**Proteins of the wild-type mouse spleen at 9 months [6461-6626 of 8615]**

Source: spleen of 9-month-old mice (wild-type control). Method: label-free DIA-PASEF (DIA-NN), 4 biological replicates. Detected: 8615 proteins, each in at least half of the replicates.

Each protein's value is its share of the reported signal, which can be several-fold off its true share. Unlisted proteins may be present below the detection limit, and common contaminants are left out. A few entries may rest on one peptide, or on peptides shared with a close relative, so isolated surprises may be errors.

6461. Ccdc88c Protein Daple — 6.7 ppm
6462. Ncoa6 Nuclear receptor coactivator 6 — 6.7 ppm
6463. Sh2b1 SH2B adapter protein 1 — 6.7 ppm
6464. Xrcc4 DNA repair protein XRCC4 — 6.7 ppm
6465. Tmem209 Transmembrane protein 209 — 6.7 ppm
6466. Adgrl2 Adhesion G protein-coupled receptor L2 — 6.7 ppm
6467. Riok1 Serine/threonine-protein kinase RIO1 — 6.7 ppm
6468. Tfdp1 Transcription factor Dp-1 — 6.7 ppm
6469. Pigb GPI alpha-1,2-mannosyltransferase 3 — 6.7 ppm
6470. Lax1 Lymphocyte transmembrane adapter 1 — 6.7 ppm
6471. Paqr9 Membrane progesterone receptor epsilon — 6.7 ppm
6472. Hps5 BLOC-2 complex member HPS5 — 6.7 ppm
6473. Ankrd49 Ankyrin repeat domain-containing protein 49 — 6.6 ppm
6474. Ogg1 N-glycosylase/DNA lyase — 6.6 ppm
6475. Wwox WW domain-containing oxidoreductase — 6.6 ppm
6476. Ccnl2 Cyclin-L2 — 6.6 ppm
6477. Mllt1 Leukemia-associated protein MLLT1 — 6.6 ppm
6478. Alg12 Dol-P-Man:Man(7)GlcNAc(2)-PP-Dol alpha-1,6-mannosyltransferase — 6.6 ppm
6479. Sowahc Ankyrin repeat domain-containing protein SOWAHC — 6.6 ppm
6480. Taf5l TAF5-like RNA polymerase II p300/CBP-associated factor-associated factor 65 kDa subunit 5L — 6.6 ppm
6481. Zhx3 Zinc fingers and homeoboxes protein 3 — 6.6 ppm
6482. Folh1 Glutamate carboxypeptidase 2 — 6.6 ppm
6483. Agmat Guanidino acid hydrolase, mitochondrial — 6.6 ppm, detected in 3 of 4
6484. Mad2l1bp MAD2L1-binding protein — 6.6 ppm
6485. Q8K039 Uncharacterized protein KIAA1143 homolog — 6.6 ppm
6486. Dnajc28 DnaJ homolog subfamily C member 28 — 6.6 ppm, detected in 3 of 4
6487. Apon Apolipoprotein N — 6.6 ppm
6488. Atp6v0a2 V-type proton ATPase 116 kDa subunit a 2 — 6.6 ppm
6489. Ccdc102a Coiled-coil domain-containing protein 102A — 6.6 ppm
6490. Nfxl1 Nuclear transcription factor, X-box binding-like 1 — 6.6 ppm
6491. Glrx2 Glutaredoxin-2, mitochondrial — 6.6 ppm
6492. Gata1 Erythroid transcription factor — 6.5 ppm
6493. Pik3c2b Phosphatidylinositol-4-phosphate 3-kinase catalytic subunit type 2 beta — 6.5 ppm
6494. Irs1 Insulin receptor substrate 1 — 6.5 ppm, detected in 2 of 4
6495. Dcp1b mRNA-decapping enzyme 1B — 6.5 ppm
6496. Gdpd1 Lysophospholipase D GDPD1 — 6.5 ppm
6497. Dram2 DNA damage-regulated autophagy modulator protein 2 — 6.5 ppm
6498. Map4k2 Mitogen-activated protein kinase kinase kinase kinase 2 — 6.5 ppm
6499. Rnase4 Ribonuclease 4 — 6.5 ppm
6500. Dgat1 Diacylglycerol O-acyltransferase 1 — 6.5 ppm
6501. Gtf2h2 General transcription factor IIH subunit 2 — 6.5 ppm
6502. Pyurf Protein preY, mitochondrial — 6.5 ppm
6503. Med15 Mediator of RNA polymerase II transcription subunit 15 — 6.5 ppm
6504. Nudt13 NAD(P)H pyrophosphatase NUDT13, mitochondrial — 6.5 ppm
6505. Ubap1 Ubiquitin-associated protein 1 — 6.5 ppm
6506. Vps72 Vacuolar protein sorting-associated protein 72 homolog — 6.5 ppm
6507. Smg7 Nonsense-mediated mRNA decay factor SMG7 — 6.5 ppm
6508. Epg5 Ectopic P granules protein 5 homolog — 6.5 ppm
6509. Usp12 Ubiquitin carboxyl-terminal hydrolase 12 — 6.5 ppm
6510. Usp22 Ubiquitin carboxyl-terminal hydrolase 22 — 6.5 ppm
6511. Baiap2l1 BAR/IMD domain-containing adapter protein 2-like 1 — 6.5 ppm, detected in 2 of 4
6512. Rnf170 E3 ubiquitin-protein ligase RNF170 — 6.5 ppm
6513. Bcar1 Breast cancer anti-estrogen resistance protein 1 — 6.5 ppm
6514. Pank2 Pantothenate kinase 2, mitochondrial — 6.5 ppm
6515. Tarbp2 RISC-loading complex subunit TARBP2 — 6.5 ppm
6516. Orc1 Origin recognition complex subunit 1 — 6.5 ppm
6517. Card9 Caspase recruitment domain-containing protein 9 — 6.5 ppm
6518. Ccpg1 Cell cycle progression protein 1 — 6.5 ppm
6519. C1galt1 Glycoprotein-N-acetylgalactosamine 3-beta-galactosyltransferase 1 — 6.4 ppm
6520. Hlcs Biotin--protein ligase — 6.4 ppm
6521. Atp11b Phospholipid-transporting ATPase IF — 6.4 ppm
6522. Nudt6 Nucleoside diphosphate-linked moiety X motif 6 — 6.4 ppm
6523. Usp28 Ubiquitin carboxyl-terminal hydrolase 28 — 6.4 ppm
6524. Abhd5 1-acylglycerol-3-phosphate O-acyltransferase ABHD5 — 6.4 ppm
6525. Phf1 PHD finger protein 1 — 6.4 ppm
6526. Helz Probable helicase with zinc finger domain — 6.4 ppm
6527. Pid1 PTB-containing, cubilin and LRP1-interacting protein — 6.4 ppm
6528. Igkv2-109 Immunoglobulin kappa variable 2-109 — 6.4 ppm
6529. Hspbap1 HSPB1-associated protein 1 — 6.4 ppm
6530. Kmt2c Histone-lysine N-methyltransferase 2C — 6.4 ppm
6531. Ag2 Uncharacterized protein C11orf96 homolog — 6.4 ppm
6532. Mapk8ip3 C-Jun-amino-terminal kinase-interacting protein 3 — 6.4 ppm
6533. Adat1 tRNA-specific adenosine deaminase 1 — 6.4 ppm
6534. Zc3h10 Zinc finger CCCH domain-containing protein 10 — 6.4 ppm
6535. Ccnl1 Cyclin-L1 — 6.4 ppm
6536. Rsrc2 Arginine/serine-rich coiled-coil protein 2 — 6.4 ppm
6537. Hjurp Holliday junction recognition protein — 6.4 ppm
6538. Asap2 Arf-GAP with SH3 domain, ANK repeat and PH domain-containing protein 2 — 6.4 ppm
6539. Lrrn4 Leucine-rich repeat neuronal protein 4 — 6.4 ppm
6540. Q3U6N9 UPF0488 protein C8orf33 homolog — 6.4 ppm
6541. Ccsap Centriole, cilia and spindle-associated protein — 6.4 ppm
6542. Msh3 DNA mismatch repair protein Msh3 — 6.4 ppm
6543. Noa1 Nitric oxide-associated protein 1 — 6.4 ppm
6544. Retreg2 Reticulophagy regulator 2 — 6.4 ppm
6545. Fxyd5 FXYD domain-containing ion transport regulator 5 — 6.4 ppm
6546. Eral1 GTPase Era, mitochondrial — 6.3 ppm
6547. Nfam1 NFAT activation molecule 1 — 6.3 ppm
6548. Leng8 Leukocyte receptor cluster member 8 homolog — 6.3 ppm
6549. Tmcc3 Transmembrane and coiled-coil domain protein 3 — 6.3 ppm
6550. Cnnm3 Metal transporter CNNM3 — 6.3 ppm
6551. Tspan4 Tetraspanin-4 — 6.3 ppm
6552. Ccdc186 Coiled-coil domain-containing protein 186 — 6.3 ppm
6553. Smarcal1 SWI/SNF-related matrix-associated actin-dependent regulator of chromatin subfamily A-like protein 1 — 6.3 ppm
6554. Grk3 G protein-coupled receptor kinase 3 — 6.3 ppm
6555. Fra10ac1 Protein FRA10AC1 homolog — 6.3 ppm
6556. A0A0A0UCD5 Envelope protein — 6.3 ppm
6557. Cbfa2t3 Protein CBFA2T3 — 6.3 ppm
6558. Fbxo38 F-box only protein 38 — 6.3 ppm
6559. Zwint Outer kinetochore KNL1 complex subunit ZWINT — 6.3 ppm
6560. Far1 Fatty acyl-CoA reductase 1 — 6.3 ppm
6561. Hras GTPase HRas — 6.3 ppm
6562. Vwa3a von Willebrand factor A domain-containing protein 3A — 6.3 ppm, detected in 3 of 4
6563. Krit1 Krev interaction trapped protein 1 — 6.3 ppm
6564. Ccdc127 Coiled-coil domain-containing protein 127 — 6.3 ppm
6565. Traf5 TNF receptor-associated factor 5 — 6.3 ppm
6566. Akr1c12 Aldo-keto reductase family 1, member C12 — 6.3 ppm
6567. Stard7 StAR-related lipid transfer protein 7, mitochondrial — 6.3 ppm
6568. Retsat All-trans-retinol 13,14-reductase — 6.2 ppm
6569. Dab2ip Disabled homolog 2-interacting protein — 6.2 ppm
6570. Ccdc137 Coiled-coil domain-containing protein 137 — 6.2 ppm
6571. Armc6 Armadillo repeat-containing protein 6 — 6.2 ppm
6572. Otub2 Ubiquitin thioesterase OTUB2 — 6.2 ppm
6573. Cd86 T-lymphocyte activation antigen CD86 — 6.2 ppm
6574. Spns1 Protein spinster homolog 1 — 6.2 ppm
6575. Pan2 PAN2-PAN3 deadenylation complex catalytic subunit Pan2 — 6.2 ppm
6576. Pde3b cGMP-inhibited 3',5'-cyclic phosphodiesterase 3B — 6.2 ppm
6577. Bet1 BET1 homolog — 6.2 ppm
6578. 2900026A02Rik RIKEN cDNA 2900026A02 gene — 6.2 ppm
6579. Dipk2a Divergent protein kinase domain 2A — 6.2 ppm
6580. Igkv14-126 Immunoglobulin kappa variable 14-126 — 6.2 ppm
6581. Tmub1 Transmembrane and ubiquitin-like domain-containing protein 1 — 6.2 ppm
6582. Btbd9 BTB/POZ domain-containing protein 9 — 6.2 ppm
6583. Mtrf1l Peptide chain release factor 1-like, mitochondrial — 6.1 ppm
6584. Pno1 RNA-binding protein PNO1 — 6.1 ppm
6585. Bcat1 Branched-chain-amino-acid aminotransferase, cytosolic — 6.1 ppm
6586. Odf2 Outer dense fiber protein 2 — 6.1 ppm
6587. Nedd1 Protein NEDD1 — 6.1 ppm
6588. Msrb1 Methionine-R-sulfoxide reductase B1 — 6.1 ppm
6589. Sp4 Transcription factor Sp4 — 6.1 ppm
6590. Cnksr3 Connector enhancer of kinase suppressor of ras 3 — 6.1 ppm
6591. G3X9R9 — 6.1 ppm
6592. Rfx2 DNA-binding protein RFX2 — 6.1 ppm
6593. P03977 Ig kappa chain V-III region 50S10.1 — 6.1 ppm, detected in 3 of 4
6594. Pan3 PAN2-PAN3 deadenylation complex subunit Pan3 — 6.1 ppm
6595. Alkbh5 RNA demethylase ALKBH5 — 6.1 ppm
6596. Zmym4 Zinc finger MYM-type protein 4 — 6.1 ppm
6597. Ldlrap1 Low density lipoprotein receptor adapter protein 1 — 6.1 ppm
6598. Angel2 Protein angel homolog 2 — 6.1 ppm
6599. Reep3 Receptor expression-enhancing protein 3 — 6.1 ppm
6600. Ids Iduronate 2-sulfatase — 6.1 ppm
6601. Srfbp1 Serum response factor-binding protein 1 — 6.1 ppm
6602. Trim2 Tripartite motif-containing protein 2 — 6.1 ppm
6603. Foxn3 Forkhead box protein N3 — 6.1 ppm
6604. Mras Ras-related protein M-Ras — 6.1 ppm
6605. Ifit2 Interferon-induced protein with tetratricopeptide repeats 2 — 6.1 ppm
6606. Kiaa0513 Uncharacterized protein KIAA0513 — 6.1 ppm
6607. Eif4ebp1 Eukaryotic translation initiation factor 4E-binding protein 1 — 6.1 ppm
6608. Pvalb Parvalbumin alpha — 6.1 ppm
6609. Bfar Bifunctional apoptosis regulator — 6.1 ppm
6610. Nsmaf Protein FAN — 6.1 ppm
6611. Atr Serine/threonine-protein kinase ATR — 6.1 ppm
6612. Baz2b Bromodomain adjacent to zinc finger domain protein 2B — 6 ppm
6613. Wdr83 WD repeat domain-containing protein 83 — 6 ppm
6614. Pnpla7 Patatin-like phospholipase domain-containing protein 7 — 6 ppm
6615. Topbp1 DNA topoisomerase 2-binding protein 1 — 6 ppm
6616. Evi5 Ecotropic viral integration site 5 protein — 6 ppm
6617. Micu2 Calcium uptake protein 2, mitochondrial — 6 ppm
6618. Prr12 Proline-rich protein 12 — 6 ppm
6619. Dcaf6 DDB1- and CUL4-associated factor 6 — 6 ppm
6620. Hook1 Protein Hook homolog 1 — 6 ppm
6621. Cdan1 Codanin-1 — 6 ppm
6622. Zfand3 AN1-type zinc finger protein 3 — 6 ppm
6623. Trit1 tRNA dimethylallyltransferase — 6 ppm
6624. Tipin TIMELESS-interacting protein — 6 ppm
6625. Ccdc141 Coiled-coil domain-containing protein 141 — 6 ppm, detected in 2 of 4
6626. Rpp40 Ribonuclease P protein subunit p40 — 6 ppm